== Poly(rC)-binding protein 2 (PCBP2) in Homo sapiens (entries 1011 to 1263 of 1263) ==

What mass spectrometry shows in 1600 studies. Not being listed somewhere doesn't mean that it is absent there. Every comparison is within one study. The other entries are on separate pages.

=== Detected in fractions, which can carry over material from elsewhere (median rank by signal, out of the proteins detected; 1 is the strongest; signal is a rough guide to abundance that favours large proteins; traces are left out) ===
HAP1 cells, nucleus | rank 490 of 2400 (1 study)
breast cancer cell lines, culture medium | rank 380 of 1500 (1 study)
BEL-1 cells, cell surface | rank 480 of 2300 (1 study)
REH cells, nucleus | rank 370 of 1400 (1 study)
NCI-H358 cells in decellularized lung scaffold, extracellular matrix extract (Homo sapiens with Rattus norvegicus) | rank 550 of 3000 (1 study)
SK-N-AS cells, plasma membrane | rank 680 of 4400 (1 study)
HEK293T cells, lysosomes | rank 540 of 2700 (1 study)
Huh7 cells, culture medium | rank 390 of 1400 (1 study)
U2OS cells, mitochondria-enriched membranes | rank 650 of 3900 (1 study)
bronchial epithelial cells, mucus | rank 660 of 4000 (1 study)
AC16 cells, extracellular vesicles | rank 470 of 2000 (1 study)
IMR-5 cells, plasma membrane | rank 720 of 4500 (1 study)
pancreatic ductal adenocarcinoma cells, secretome | rank 600 of 3100 (1 study)
ASC52telo cells, extracellular vesicles | rank 660 of 3700 (1 study)
BV-173 cells, cell surface | rank 550 of 2500 (1 study)
HUVEC, culture medium | rank 610 of 3100 (1 study)
HEK293 cells, culture medium | rank 560 of 2500 (1 study)
pancreatic stellate cells, cell surface | rank 470 of 1800 (1 study)
trophectoderm stem cells, extracellular vesicles | rank 540 of 2300 (1 study)
L363 cells, cell surface | rank 620 of 3000 (1 study)
MIA PaCa-2 cells, culture medium | rank 590 of 2600 (2 studies, 520 to 650)
AGS cells, extracellular vesicles (Homo sapiens with Helicobacter pylori) | rank 460 of 1600 (1 study)
HL-60 cells, nucleus | rank 500 of 1900 (1 study)
fibroblasts, mitochondria-enriched membranes | rank 650 of 3100 (1 study)
REH cells, cell surface | rank 560 of 2300 (1 study)
nasal epithelial cells, mucus | rank 750 of 4000 (1 study)
iPSC-derived astrocytes, extracellular vesicles (Homo sapiens with JC polyomavirus) | rank 720 of 3600 (1 study)
PNT2 cells, membranes | rank 670 of 3000 (1 study)
ARH-77 cells, cell surface | rank 610 of 2500 (1 study)
U2OS cells, mitochondria | rank 560 of 2100 (1 study)
HAP1 cells, mitochondria | rank 640 of 2700 (1 study)
iPSC-derived astrocytes, extracellular vesicles | rank 740 of 3600 (1 study)
HEK293T cells, mitochondria | rank 670 of 2900 (1 study)
MCF7 cells, membrane and organelle fraction | rank 530 of 1800 (1 study)
iPSC-derived cortical neurons, insoluble fraction | rank 720 of 3200 (1 study)
fibroblasts, mitochondria | rank 610 of 2300 (1 study)
SUP-B15 cells, cell surface | rank 620 of 2300 (1 study)
MCF10A cells, extracellular vesicles | rank 580 of 2100 (1 study)
SK-BR-3 cells, membranes | rank 640 of 2500 (1 study)
PANC-1 cells, culture medium | rank 710 of 2800 (1 study)
MDA-MB-231 cells, membranes | rank 880 of 4300 (1 study)
HEK293T cells, extracellular vesicles | rank 770 of 3100 (2 studies, 590 to 960)
iPSC-derived astrocytes, culture medium | rank 800 of 3100 (1 study)
DOK cells, migrasomes | rank 680 of 2300 (1 study)
myotubes, culture medium | rank 710 of 2500 (1 study)
MOLM-14 cells, extracellular vesicles | rank 790 of 2800 (1 study)
PANC-1 cells, extracellular vesicles | rank 760 of 2500 (1 study)
amniotic fluid, extracellular vesicles | rank 900 of 3400 (1 study)
Huh7 cells, nucleus | rank 1000 of 4200 (1 study)
K562 cells, lysosomal insoluble fraction | rank 980 of 3600 (1 study)
A549 cells, early endosomes (Homo sapiens with Influenza A virus) | rank 1500 of 7400 (1 study)
brain white matter, myelin | rank 1200 of 4600 (1 study)
RPE1 cells, chromatin | rank 1200 of 4600 (1 study)
A549 cells, late endosomes (Homo sapiens with Influenza A virus) | rank 1500 of 7200 (1 study)
cerebral cortex, synaptoneurosomes | rank 1300 of 5400 (1 study)
angular gyrus, sarkosyl-insoluble fraction | rank 1600 of 7500 (1 study)
Huh7 cells, cytoplasm | rank 1500 of 5700 (1 study)
K562 cells, NP-40-soluble fraction | rank 1400 of 5400 (1 study)
metastatic melanoma tissue, extracellular vesicles | rank 1700 of 6000 (1 study)
spinal cord, synaptoneurosomes | rank 1600 of 5500 (1 study)

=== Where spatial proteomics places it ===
nucleus | iNeurons, HCT116 cells

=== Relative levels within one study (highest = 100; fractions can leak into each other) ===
RS4;11 cells cell surface 100, EBV B lymphoblastoid cells cell surface 99, KOPN-8 cells cell surface 82, REH cells cell surface 70, down to SEM cells cell surface 41
THP-1 cells 100, OCI-AML3 cells 67, SET-2 cells 66, NB4 cells 65, down to SKM-1 cells 35
medial ganglionic eminence 100, cerebral cortex 91, lateral ganglionic eminence 82, dorsal subventricular zone 73, down to spinal cord 47
PNT2 cells membranes 100, SK-BR-3 cells membranes 91, Caco-2 cells membranes 31
fractions of trophectoderm stem cells: whole 100, extracellular vesicles 88, nanovesicles 29
vertebra 100, skull 54, pelvis 45
SK-MEL-147 cells 100, MCF7 cells 99, NCI-H1975 cells 95, Jurkat cells 94, down to K562 cells 45
SW1990 cells 100, MIA PaCa-2 cells 56, PANC-1 cells 53, Panc 10.05 cells 36, down to AsPC-1 cells 24
bone marrow reticulocytes 100, reticulocytes 61
fractions of HEK293T cells: whole 100, microsomes 80, REEP5-positive ER membrane vesicles 49
fractions of aorta: whole extract 100, heparin cation exchange peak 80, anion exchange late peak 15
fractions of MDA-MB-231 cells: blebbisomes 100, small extracellular vesicles 66, motile vesicles 65, large extracellular vesicles 27

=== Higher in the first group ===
human 22Rv1 prostate cancer cells vs human RWPE-1 benign prostate epithelial cells; 22Rv1 prostate cancer cells vs benign RWPE-1 cells, both in MEM: 1.7-fold (n=3)
human A549 cells; PR8 wild-type influenza A virus infection vs mock: 1.6-fold (n=6)
human bone marrow reticulocytes vs human circulating reticulocytes isolated from peripheral blood; bone marrow (immature) reticulocytes vs circulating reticulocytes: 1.5-fold (n=4)
surgically resected breast tissue from patients with triple-negative breast cancer; triple-negative breast tumor vs matched adjacent non-tumor tissue: 1.5-fold (n=9)
human Calu-3 cells; SARS-CoV-2 infection (24 h) vs mock: 1.3-fold (n=3)
pan-cytokeratin-positive keratinocytes laser-microdissected from FFPE skin biopsies of people; toxic epidermal necrolysis vs healthy skin: 1.8-fold (n=5)
culture medium of human HaCaT keratinocytes; V8 protease (24 h) vs vehicle control: 1.9-fold (n=5)
human HT-1080 fibrosarcoma cells; RSL3 vs vehicle (DMSO): 1.3-fold (n=3)
polysomes isolated from human Huh7 cells; poliovirus (3 h) vs mock: 3.5-fold (n=3)
polysomes isolated from human Huh7 cells; poliovirus (4 h) vs mock: 6.3-fold (n=3)
small extracellular vesicles from the supernatant of human iPSC-derived astrocytes; JC polyomavirus infection (day 21) vs mock infection: 1.5-fold (n=4)
human LNCaP prostate cancer cells vs human RWPE-1 benign prostate epithelial cells; LNCaP prostate cancer cells vs benign RWPE-1 cells, both in MEM: 1.6-fold (n=3)
formalin-fixed paraffin-embedded pancreas tissue from people; pancreatoblastoma vs normal: 1.7-fold (n=9)
formalin-fixed paraffin-embedded soft tissue sarcoma tumours from patients; synovial sarcoma vs undifferentiated pleomorphic sarcoma: 1.9-fold (n=8)
chromatin fraction of human U2OS cells; H2O2 (20 min) vs untreated: 2.1-fold (n=4)
chromatin fraction of human U2OS cells; H2O2 (60 min) vs untreated: 3.4-fold (n=4)
culture supernatant of human U937 cells; TNF plus Smac mimetic plus IDN-6556 (3 h) vs untreated: 1.8-fold (n=4)
urothelial bladder cancer tissue from patients; stage T2-T3 grade 3 vs stage Ta grade 1 tumours: 1.6-fold (n=6)

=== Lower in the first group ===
migrasomes purified from human 786-O renal carcinoma cells; ITM2B knockdown vs control: 2.5-fold (n=3)
human A431 epidermoid carcinoma cells; gefitinib (48 h) vs untreated, both with control siRNA: 1.3-fold (n=3)
human A549 cells; NS1 G184R vs NS1 G184 virus (dsRNA-binding mutant, F103/M106 background): 2-fold (n=6)
human bone marrow-derived mesenchymal stromal cells expanded in culture; adipogenic differentiation (14 days) vs undifferentiated: 1.8-fold (n=5)
chronically stimulated human primary CD8+ T cells expanded in culture; TWS119 (7 µmol/L) vs DMSO: 1.9-fold (n=3)
embryoid bodies differentiated from human H9 embryonic stem cells vs human H9 embryonic stem cells; embryoid body differentiation vs undifferentiated stem cells: 1.3-fold (n=3)
embryoid bodies differentiated from human HS980 embryonic stem cells vs human HS980 embryonic stem cells; embryoid body differentiation vs undifferentiated stem cells: 1.3-fold (n=3)
human HEK293 cells; MRPS27 knockout vs wild type: 1.8-fold (n=4)
human HEK293 cells; MRPS31 knockout vs wild type: 1.9-fold (n=4)
human hTERT RPE-1 retinal pigment epithelial cells; ionizing radiation-induced senescence vs proliferating cells: 1.8-fold (n=4)
human imBMEP-A immortalized bone marrow erythroid progenitor cells; day 7 vs day 0 of differentiation: 1.5-fold (n=8)
human iPSC-derived NGN2-induced glial-free excitatory neurons (igNeurons) differentiated from iPSCs; 9 days of differentiation vs undifferentiated iPSCs: 1.6-fold (n=3)
human iPSC-derived NGN2-induced glial-free excitatory neurons (igNeurons) differentiated from iPSCs; day 40 neurons vs undifferentiated iPSCs: 2.9-fold (n=3)
human iPSC-derived cardiomyocytes; day 60 vs day 5 of maturation, wild type: 2.2-fold (n=3)
human iPSC-derived cardiomyocytes; day 60 vs day 5 of maturation, cTnC D65A mutant: 3.1-fold (n=3)
human induced pluripotent stem cells differentiated into keratinocytes in culture; day 17 of differentiation vs day 0: 1.8-fold (n=5)
human KOLF2.1J iPSCs differentiated into neurons in culture; day 7 of neuronal differentiation vs undifferentiated iPSCs: 1.6-fold (n=5)
human KOLF2.1J iPSCs differentiated into neurons in culture; day 21 of neuronal differentiation vs undifferentiated iPSCs: 1.6-fold (n=5)
human KOLF2.1J iPSCs differentiated into neurons in culture; day 28 of neuronal differentiation vs undifferentiated iPSCs: 1.6-fold (n=5)
human Ff-I01 iPSCs differentiated into hepatocyte-like cells in 2D culture; day 7 of differentiation vs day 0 iPSCs: 1.6-fold (n=3)
human Ff-I01 iPSCs differentiated into hepatocyte-like cells in 2D culture; day 9 of differentiation vs day 0 iPSCs: 1.7-fold (n=3)
human Ff-I01 iPSCs differentiated into hepatocyte-like cells in 2D culture; day 11 of differentiation vs day 0 iPSCs: 1.9-fold (n=3)
human Ff-I01 iPSCs differentiated into hepatocyte-like cells in 2D culture; day 13 of differentiation vs day 0 iPSCs: 2.5-fold (n=3); this study has 2 more such comparisons
human jejunal enteroids derived from adult stem cells; apical-out suspension culture vs Matrigel culture, both in differentiation medium for 6 days: 2-fold (n=4)
human JMSU1 bladder cancer cells; erdafitinib-resistant vs parental: 1.5-fold (n=3)
immortalized human KM155C25 skeletal muscle satellite cells; differentiation day 3 (72 h) vs proliferating myoblasts (day -1): 1.3-fold (n=3)
immortalized human KM155C25 skeletal muscle satellite cells; differentiation day 4 (96 h) vs proliferating myoblasts (day -1): 1.4-fold (n=3)
human MCF-7 breast cancer cells FACS-sorted from 3D spheroids; co-culture with neural progenitor cells vs spheroids alone: 1.4-fold (n=4)
human MDA-MB-231 breast cancer cells; palbociclib (7 days) vs DMSO, in serum-containing medium: 1.6-fold (n=2)
human MDA-MB-231 breast cancer cells; palbociclib (7 days) vs DMSO, serum-free medium for the last 24 h: 1.4-fold (n=3)
pancreatic cells differentiated in vitro from human embryonic stem cell line HUES8; day 59 duct-like organoids vs day 13 pancreatic progenitors: 1.5-fold (n=3)
human PaTu-8902 pancreatic cancer cells; 500 nM brequinar (7 days) vs DMSO: 1.5-fold (n=3)
human PaTu-8902 pancreatic cancer cells; 5 uM brequinar (7 days) vs DMSO: 1.3-fold (n=3)
human ReNcell neural stem cells differentiated into neurons; day 18 vs day 0 of neuronal induction, 2D culture: 1.3-fold (n=2)
in vitro differentiated human SGBS adipocytes; 10 µM TBBPA vs DMSO (8 days): 1.5-fold (n=4)
patient-derived SU-DIPGXIII diffuse midline glioma cells; FB23-2 (8 µM, 24 h) vs DMSO: 1.6-fold (n=3)
human SW620 colorectal cancer cells; oxaliplatin vs untreated, both with scramble siRNA: 1.9-fold (n=3)
human SW620 colorectal cancer cells; oxaliplatin vs untreated, both with OGT knockdown: 1.8-fold (n=3)
human T47D breast cancer cells; FGF7 for 72 h vs untreated, wild type: 1.6-fold (n=3)
human WI-38 fibroblast cells; aging vs control: 2.1-fold

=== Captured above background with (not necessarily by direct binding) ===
TRIM25 co-immunoprecipitations from TRIM25-knockout human 293T cells with doxycycline-inducible TRIM25; TRIM25-R54P vs no TRIM25 (knockout), 32 h after Sindbis virus infection: 3.6-fold (n=3)
anti-His pull-downs from human A549 lung carcinoma cells transfected with GFP-His-tagged constructs; NCAP-GFP-His pull-down vs GFP-His alone, both after 100 µM arsenite for 1 h: 2.7-fold (n=3)
RHBDL4 substrate-trap pull-downs from human cells; RHBDL4 Dap trap vs catalytically dead Ala RHBDL4: 2.1-fold (n=3)
RNA pull-downs from nuclear extract of human cultured cells; modified AMANZI A RNA pull-down vs sense control RNA pull-down: 6.5-fold (n=3)
RNA pull-downs from nuclear extract of human cultured cells; unmodified AMANZI A RNA pull-down vs sense control RNA pull-down: 5.7-fold (n=3)
RNA pull-downs from nuclear extract of human cultured cells; AMANZI G RNA pull-down vs sense control RNA pull-down: 9.5-fold (n=3)
anti-FLAG pull-downs from human DU145 cells; SpCas9-Flag pull-down vs negative control pull-down: 2.1-fold (n=3)
BioID proximity-labeling pull-downs from human Flp-In T-REx 293 cells; BirA-ADAR1 p150 vs BirA-GFP, untreated: 3.7-fold (n=3)
BioID proximity-labeling pull-downs from human Flp-In T-REx 293 cells; BirA-ADAR1 p150 vs BirA-GFP, both interferon alpha 2a treated: 3.7-fold (n=3)
BioID proximity-labeling pull-downs from human Flp-In T-REx 293 cells; BirA-ADAR1 p150 vs BirA-GFP, both poly(I:C) treated: 3.4-fold (n=3)
BioID proximity-labeling pull-downs from human Flp-In T-REx 293 cells; BirA-ADAR1 p150 EAA mutant vs BirA-GFP, both interferon alpha 2a treated: 2.3-fold (n=3)
biotinylated DNA pull-downs from nuclear extracts of human glioblastoma stem cells; IQGAP3 promoter region 1 DNA pull-down vs control pull-down: 16-fold (n=2)
biotinylated DNA pull-downs from nuclear extracts of human glioblastoma stem cells; IQGAP3 promoter region 2 DNA pull-down vs control pull-down: 12-fold (n=2)
anti-SOX11 or IgG co-immunoprecipitations from formaldehyde-crosslinked human Granta-519 mantle cell lymphoma cells; SOX11 antibody pull-down vs IgG control: quantified only in Granta SOX11 IP (n=3)
streptavidin pull-downs of biotinylated nuclear proteins from human HCT116 cells; RBM42-APEX2 pull-down vs parental control without APEX2, both etoposide-treated: 2.2-fold (n=3)
anti-HA pull-downs from human HEK293 cells; wild-type HA-N-MYC pull-down vs control pull-down: 2.1-fold (n=2)
anti-HA immunoprecipitates from human HEK293 Flp-In T-REx FAM136A knockout cells grown on glucose; HA-CCDC127 pull-down vs mock, both in FAM136A knockout cells: 2.3-fold (n=4)
streptavidin pull-downs of biotinylated proteins from human HEK293 Flp-In cells expressing TurboID-RNF10 vs streptavidin pull-downs of biotinylated proteins from human HEK293 Flp-In cells expressing TurboID-eGFP; TurboID-RNF10 (24 h) pull-down vs TurboID-eGFP (6 h induction) pull-down: 2-fold (n=3)
anti-GFP co-IPs from human HEK293T cells expressing eGFP-tagged proteins; wild-type eGFP-FUS co-IP vs FLAG-eGFP control co-IP: 5-fold (n=3)
anti-GFP co-IPs from human HEK293T cells expressing eGFP-tagged proteins; P525L eGFP-FUS co-IP vs FLAG-eGFP control co-IP: 5-fold (n=3)
immunoprecipitates from RIPK2-knockout human HEK293T cells transfected with RIPK2 constructs; anti-FLAG pull-down of cytoplasmic (NES) 3xFLAG-RIPK2 vs IgG control pull-down: quantified only in NES RIPK2-FLAG (n=4)
anti-HA pull-downs from human HEK293T cells; HA-NS1 (F103/M106, G184) pull-down vs untransfected control: 3-fold (n=4)
streptavidin bead pull-downs from human HEK293T cell lysate; biotin-poly(I:C) pull-down vs control beads: 6.1-fold (n=4)
anti-GFP pull-downs from human HEK293T cells transfected with GFP constructs; BBS4-GFP pull-down vs GFP alone: 5.2-fold (n=4)
anti-GFP pull-downs from human HEK293T cells transfected with GFP constructs; BBS6-GFP pull-down vs GFP alone: 12-fold (n=4)
anti-FLAG pull-downs from human HKE3 cells; FLAG-AXL pull-down vs empty vector pull-down: 3.8-fold (n=6)
WEL028 probe streptavidin pull-downs from human HL-60 cells differentiated towards macrophages with PMA (16 nM, 48 h); WEL028 (1 µM, 48 h) probe pull-down vs DMSO vehicle, FES S700C knock-in: quantified only in S700C WEL028 (n=3)
GFP-Trap pull-downs from human hTERT-RPE1 cells stably expressing GFP-WDFY2 vs GFP-Trap pull-downs from human hTERT-RPE1 cells stably expressing GFP; GFP-WDFY2 pull-down vs GFP alone: quantified only in GFP-WDFY2 (n=3)
anti-HA pull-downs from human Huh7.5 hepatoma cells; HA-tagged IGF2BP2 pull-down vs empty-vector control pull-down, mock-infected: 2.8-fold (n=5)
anti-HA pull-downs from human Huh7.5 hepatoma cells; HA-tagged IGF2BP2 pull-down vs empty-vector control pull-down, Zika virus-infected: 2.7-fold (n=5)
anti-GFP pull-downs from human iPSC-derived neurons; wild-type FUS-eGFP pull-down vs untargeted control pull-down: 4.2-fold (n=3)
anti-GFP pull-downs from human iPSC-derived neurons; P525L FUS-eGFP pull-down vs untargeted control pull-down: 2.9-fold (n=3)
anti-SOX11 or IgG co-immunoprecipitations from formaldehyde-crosslinked human JeKo-1 mantle cell lymphoma cells; SOX11 antibody pull-down vs IgG control: 2.3-fold (n=3)
streptavidin pull-downs of biotin-labelled proteins from MALT1-knockout Jurkat cells reconstituted with UltraID constructs; UltraID-MALT1 wild type vs UltraID-P2A-MALT1 control: 3.7-fold (n=3)
BAR pull-downs from human MCF7 cells; ERα BAR vs no-primary-antibody control: quantified only in ERα BAR (n=3)
streptavidin pull-downs of biotinylated proteins from human MRC-5/hTERT lung fibroblasts expressing TurboID fusions; IFNAR2-TurboID vs Lyn11-GFP-TurboID, no IFN-α2: 6.9-fold (n=3)
streptavidin pull-downs of biotinylated proteins from human MRC-5/hTERT lung fibroblasts expressing TurboID fusions; IFNAR2-TurboID vs Lyn11-GFP-TurboID, both with IFN-α2 for 20 min: 4.1-fold (n=3)
streptavidin pull-downs of newly synthesized extracellular matrix proteins from human NCI-H358 lung carcinoma cell tumoroids; Ac4GalNAz-labelled pull-down vs vehicle (DMSO) pull-down: quantified only in tumoroid Ac4GalNAz (n=4)
UV-crosslinked human neural progenitor cells (iPSC-derived) in probe pull-downs; circPDE4B probe pull-down vs scrambled probe pull-down: 3.3-fold (n=5)
anti-HA pull-downs from human SH-SY5Y cells stably expressing HA-FLAG-tagged proteins; HA-FLAG-CCNF pull-down vs HA-FLAG-TBC1D7 pull-down: 3.2-fold (n=3)
RNA pull-downs from human SKOV3 ovarian cancer cell lysate; CDIPTOSP RNA pull-down vs control pull-down: 2.1-fold (n=2)
anti-Strep pull-downs from KSHV-infected human TREx-BCBL1-RTA cells expressing strep-tagged proteins; vIRF1 AAA mutant pull-down vs GFP pull-down: quantified only in vIRF1 AAA (n=2)
streptavidin pull-downs of APEX-biotinylated proteins from tetracycline-induced human U2OS cells under sodium arsenate stress; G3BP1-APEX vs NES-APEX pull-down, both with QUMA-1 and arsenate stress: 2.5-fold (n=4)
streptavidin pull-downs of biotinylated proteins from human U87-MG cells expressing doxycycline-induced MX2 constructs with TurboID; MX2-TurboID fusion vs TurboID released from MX2 (T2A control), no interferon: 2.7-fold (n=4)
streptavidin pull-downs of biotinylated proteins from human U87-MG cells expressing doxycycline-induced MX2 constructs with TurboID; MX2-TurboID fusion vs TurboID released from MX2 (T2A control), both infected with HSV-1: 2.7-fold (n=4)

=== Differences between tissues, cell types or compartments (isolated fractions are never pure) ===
Homo sapiens; embryonal carcinoma cells vs foreskin fibroblasts: 2.1-fold higher (n=3)
guanidine-HCl extracts of thoracic aortic aneurysm tissue from patients; anion exchange late peak vs protein extract: 5.5-fold lower (n=4)
Homo sapiens ascites; EV-rich SEC fraction vs bulk protein SEC fraction: 19-fold higher (n=12)
extracellular vesicles isolated by density gradient from postmortem brain tissue of individuals with Alzheimer's disease; density fraction 8 vs fraction 1: 2-fold higher (n=5)
archival FFPE triple-negative breast cancer tissue, laser-microdissected cellular neighborhoods; immune-enriched vs tumor-enriched cellular neighborhood: 1.5-fold lower (n=4)
Homo sapiens CD4+ T cells; membrane/organelle fraction vs cytosol, resting cells: 1.8-fold lower (n=3)
cortical brain tissue of healthy adult humans; isolated cerebral vessels vs bulk cortical tissue: 2.7-fold lower (n=4)
Homo sapiens cultured cells; nucleus vs cytoplasm in mock-infected cells: 1.8-fold higher (n=4)
Homo sapiens; embryonic stem cells vs foreskin fibroblasts: 1.6-fold higher (n=3)
Homo sapiens; fibroblasts vs embryonic stem cells: 1.7-fold lower (n=3)
Homo sapiens; foreskin fibroblasts vs H9 embryonic stem cells: 1.4-fold lower (n=3)
Homo sapiens; foreskin fibroblasts vs HS980 embryonic stem cells: 1.4-fold lower (n=3)
Homo sapiens HEK293F cells; nuclear fraction vs cytoplasmic fraction: 2.1-fold higher (n=4)
Homo sapiens; KURAMOCHI vs NIHOVCAR3 cells: 1.6-fold lower (n=6)
Homo sapiens; liver sinusoidal endothelial cells vs hepatocytes: 2.2-fold higher (n=3)
Homo sapiens; low-density vs normal-density neutrophils, both after surgery: 2.4-fold higher (n=4)
human neural stem cells; nucleus vs whole cell input: 1.7-fold higher (n=4)
human neural stem cells; nucleus vs cytosol: 1.7-fold higher (n=4)
Homo sapiens; PC3 vs 22RV1 cells, both vehicle controls in full medium: 2.4-fold lower (n=2)
Homo sapiens; skull vs vertebra: 1.6-fold lower (n=15)
formalin-fixed paraffin-embedded mid-gestation human fetal brain tissue (14-16 gestational weeks); spinal cord vs cerebral cortex: 2.1-fold lower (n=6)
human SW480 colorectal cancer cells; small extracellular vesicles vs cell lysate: 6.4-fold lower (n=3)
human SW480 colorectal cancer cells; large extracellular vesicles vs cell lysate: 4.7-fold lower (n=3)
human SW480 colorectal cancer cells; small membrane-bound remnants vs cell lysate: 2-fold lower (n=3)
human SW620 colorectal cancer cells; small extracellular vesicles vs cell lysate: 6.4-fold lower (n=3)
human SW620 colorectal cancer cells; large extracellular vesicles vs cell lysate: 3.8-fold lower (n=3)
human SW620 colorectal cancer cells; small membrane-bound remnants vs cell lysate: 2.5-fold lower (n=3)
Homo sapiens trophectoderm stem cells; extruded nanovesicles vs whole cell lysate: 4.3-fold lower (n=5)
Homo sapiens; visceral vs subcutaneous adipose tissue: 1.6-fold higher (n=32)

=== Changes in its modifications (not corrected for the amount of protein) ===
K309 GlyGly(K) remnant of ubiquitin and ISG15 conjugation (Q15366): lipid droplets isolated from oleic acid-treated, Mycobacterium tuberculosis-infected human THP-1 macrophages; ISG15 knockdown vs control: 5.3-fold lower (n=3)
S111 phosphorylation (Q15366): human ML-1 cells; 10% serum (10 min) vs untreated: 3.8-fold lower (n=4)
S111 phosphorylation (Q15366): human MM.1S multiple myeloma cells; 18 nM carfilzomib (24 h) vs DMSO: 11-fold higher (n=3)
S111 phosphorylation (Q15366): human pancreatic ductal adenocarcinoma cells; copanlisib (24 h) vs vehicle control (24 h): 2.3-fold higher (n=3)
S111 phosphorylation (Q15366): human pancreatic ductal adenocarcinoma cells; copanlisib plus subasumstat (24 h) vs vehicle control (24 h): 2.3-fold higher (n=3)
S173 phosphorylation (Q15366): human BT-474 cells; 10% serum (10 min) vs untreated: 3.5-fold lower (n=4)
S173 phosphorylation (Q15366): human cardiac myocytes (HCM) in culture; 10% serum (10 min) vs untreated: 11-fold lower (n=4)
S173 phosphorylation (Q15366): human DLD-1 cells; 10% serum (10 min) vs untreated: 4.1-fold lower (n=4)
S173 phosphorylation (Q15366): human NCI-H358 lung cancer cells; MRTX1257 (24 h) vs DMSO: 1.3-fold lower (n=4)
S173 phosphorylation (Q15366): human Jurkat T cells; activation for 15 min vs unstimulated: 4.1-fold higher (n=3)
S173 phosphorylation (Q15366): human Jurkat T cells; activation for 6 h vs unstimulated: 5.4-fold higher (n=3)
S173 phosphorylation (Q15366): human Jurkat T cells; activation for 18 h vs unstimulated: 7.1-fold higher (n=3)
S173 phosphorylation (Q15366): human MIA PaCa-2 pancreatic cancer cells; MRTX1257 (24 h) vs DMSO: 1.4-fold lower (n=4)
S173 phosphorylation (Q15366): human OVCAR5 ovarian cancer cells; cisplatin for 24 h vs untreated, V5 control cells: 3.3-fold lower (n=4)
S173 phosphorylation (Q15366): human OVCAR5 ovarian cancer cells; cisplatin for 24 h vs untreated, V5-CT45 cells: 4.1-fold lower (n=4)
S173 phosphorylation (Q15366): human RPE-1 retinal pigment epithelial cells; DYRK1A(WT)-SFB overexpression vs parental: 2.1-fold lower (n=4)
S173 phosphorylation (Q15366): human RPE-1 retinal pigment epithelial cells; kinase-dead DYRK1A(K188R)-SFB vs wild-type DYRK1A-SFB overexpression: 2.9-fold higher (n=4)
S173 phosphorylation (Q15366): human SW837 colorectal cancer cells; MRTX1257 (24 h) vs DMSO: 1.7-fold lower (n=4)
S173 phosphorylation (Q15366): human SW837 colorectal cancer cells; MRTX1257 (72 h) vs DMSO: 1.4-fold lower (n=4)
S187 phosphorylation (Q15366): human cardiac myocytes (HCM) in culture; 10% serum (10 min) vs untreated: 1.7-fold lower (n=4)
S187 phosphorylation (Q15366): differentiated human SGBS adipocytes at day 12; 2 µM rosiglitazone vs solvent control: 1.5-fold lower (n=4)
S188 phosphorylation (Q15366): washed blood platelets from healthy adult volunteers; CRP-XL (10 µg/ml, 5 min) vs resting: 1.7-fold lower (n=5)
S188 phosphorylation (Q15366): human RPE1 epithelial cells; DYRK1B-SFB overexpression (doxycycline, 36 h) vs DYRK1B control line: 1.4-fold higher (n=2)
S189 phosphorylation (Q15366): human cardiac myocytes (HCM) in culture; 10% serum (10 min) vs untreated: 2-fold lower (n=4)
S189 phosphorylation (Q15366): human NCI-H358 lung cancer cells; MRTX1257 (24 h) vs DMSO: 1.4-fold higher (n=4)
S189 phosphorylation (Q15366): human HaCaT cells; 10% serum (10 min) vs untreated: 1.7-fold lower (n=4)
S189 phosphorylation (Q15366): human foreskin fibroblast HFF-1 cells; monkeypox virus infection (24 h) vs mock: 1.7-fold lower (n=5)
S189 phosphorylation (Q15366): human HMEC-1 microvascular endothelial cells; calcium ionophore-derived EVs (30 min) vs PBS: 1.8-fold lower (n=3)
S189 phosphorylation (Q15366): human PANC-1 pancreatic carcinoma cells; vvDD-IL2 vaccinia virus infection vs mock: 2-fold lower (n=4)
S189 phosphorylation (Q15366): human retinal pigment epithelial cells; USP7 inhibitor (2 h) vs untreated: 2.3-fold higher (n=3)
S189 phosphorylation (Q15366): human retinal pigment epithelial cells; USP7 inhibitor (4 h) vs untreated: 3.9-fold higher (n=2)
S189 phosphorylation (Q15366): human retinal pigment epithelial cells; okadaic acid vs untreated: 1.8-fold higher (n=3)
S189 phosphorylation (Q15366): human RPE1 epithelial cells; DYRK1B-SFB overexpression (doxycycline, 36 h) vs DYRK1B control line: 3-fold higher (n=2)
S189 phosphorylation (Q15366): CMAS knockout THP-1 macrophages stimulated with LPS; lipid-tethered Siglec-9 glycopolypeptide vs vehicle, both with LPS for 5 min: 1.4-fold lower (n=3)
S189 phosphorylation (Q15366): human U2OS cells; thapsigargin (1 h) vs DMSO control: 2.1-fold lower (n=4)
S272 phosphorylation (Q15366): human 5637 bladder cancer cells; hypoxia and glucose deprivation vs normoxia and glucose-replete: 2.5-fold lower (n=3)
S272 phosphorylation (Q15366): human A549 cells; HBSS starvation (1 h) vs fed DMEM: 2.4-fold lower (n=6)
S272 phosphorylation (Q15366): human A549 cells; rapamycin (1 h) vs untreated in DMEM: 2.4-fold lower (n=6)
S272 phosphorylation (Q15366): human cardiac myocytes (HCM) in culture; 10% serum (10 min) vs untreated: 1.6-fold higher (n=4)
S272 phosphorylation (Q15366): human OE19 oesophageal adenocarcinoma cells; lapatinib (24 h) vs DMSO: 2.2-fold lower (n=3)
S272 phosphorylation (Q15366): human skin-derived mast cells cultured from skin; SCF (8 min) vs untreated: 4.4-fold higher (n=3)
S272 phosphorylation (Q15366): human SW-480 colorectal adenocarcinoma cells; LB-100 (4 µM, 12 h) vs untreated: 1.7-fold higher (n=4)
S272 phosphorylation (Q15366): human T24 bladder cancer cells; hypoxia and glucose deprivation vs normoxia and glucose-replete: 3.5-fold lower (n=3)
S330 phosphorylation (Q15366): human HEL erythroleukemia cells carrying JAK2 V617F; YBX1 shRNA knockdown vs non-targeting shRNA: 5.2-fold lower (n=4)
S357 phosphorylation (Q15366): human retinal pigment epithelial cells; okadaic acid vs untreated: 1.7-fold higher (n=3)
T179 phosphorylation (Q15366): differentiated human SGBS adipocytes at day 12; 2 µM rosiglitazone vs solvent control: 1.8-fold lower (n=4)
Y182 phosphorylation (Q15366): human BT-474 cells; 10% serum (10 min) vs untreated: 11-fold higher (n=4)
Y182 phosphorylation (Q15366): human cardiac myocytes (HCM) in culture; 10% serum (10 min) vs untreated: 3.2-fold lower (n=4)